Tc00.1047053506247.30 (RNA editing complex protein MP63, putative), Trypanosoma cruzi

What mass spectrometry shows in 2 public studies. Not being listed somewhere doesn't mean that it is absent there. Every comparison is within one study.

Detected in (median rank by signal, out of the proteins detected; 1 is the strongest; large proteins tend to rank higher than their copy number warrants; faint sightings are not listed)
- amastigotes; #1400 of 4700 (1 study)
- trypomastigotes; #1900 of 3400 (1 study)
- epimastigotes; #2900 of 7500 (1 study)
- cultured cells; #2100 of 3200 (1 study)

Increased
- amastigote vs epimastigote stage, in Trypanosoma cruzi CL Brener parasites: 2.4× (n=8)

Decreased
- metacyclic trypomastigotes vs epimastigotes, in Trypanosoma cruzi Sylvio X10 metacyclic trypomastigotes purified from culture vs Trypanosoma cruzi Sylvio X10 epimastigotes from axenic culture: 2.5× (n=4)
- amastigotes vs epimastigotes, in Trypanosoma cruzi Sylvio X10 amastigotes purified from infected H9-C2 cardiomyocyte cultures vs Trypanosoma cruzi Sylvio X10 epimastigotes from axenic culture: 2.9× (n=4)
- cell-derived trypomastigotes vs epimastigotes, in Trypanosoma cruzi Sylvio X10 cell culture-derived trypomastigotes from infected H9-C2 cardiomyocyte cultures vs Trypanosoma cruzi Sylvio X10 epimastigotes from axenic culture: 4.4× (n=4)